**PF3D7_1402000 (Exopolyphosphatase) in Plasmodium falciparum**

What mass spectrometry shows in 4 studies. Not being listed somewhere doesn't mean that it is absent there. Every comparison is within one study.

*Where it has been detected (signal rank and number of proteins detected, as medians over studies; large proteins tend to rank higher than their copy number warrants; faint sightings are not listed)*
* asexual blood stage (Plasmodium falciparum with Homo sapiens) | no. 2400 of 5900 (1 study)
* stage V gametocytes | no. 1500 of 2300 (1 study)
* cultured cells | no. 2100 of 3800 (2 studies, 2000 to 2200)